# BPIFB4, BPI fold-containing family B member 4, Homo sapiens

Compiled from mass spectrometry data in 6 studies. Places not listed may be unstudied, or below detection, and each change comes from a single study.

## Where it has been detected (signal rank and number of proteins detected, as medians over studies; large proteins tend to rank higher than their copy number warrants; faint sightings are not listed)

olfactory mucosa	no. 160 of 3300 (1 study)
amniotic fluid	no. 340 of 1800 (1 study)
nasal secretions	no. 940 of 1400 (1 study)

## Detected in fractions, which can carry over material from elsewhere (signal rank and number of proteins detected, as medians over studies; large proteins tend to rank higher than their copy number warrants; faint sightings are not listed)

amniotic fluid, extracellular vesicles	no. 530 of 3400 (2 studies, 280 to 790)

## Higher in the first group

about 26 weeks vs about 20 weeks of gestation [albumin-depleted amniotic fluid from pregnant women]: 2.2× (n=7)
about 31-33 weeks vs about 20 weeks of gestation [albumin-depleted amniotic fluid from pregnant women]: 2.8× (n=7)
term vs second trimester gestation [extracellular vesicles isolated from human amniotic fluid]: 30× (n=6)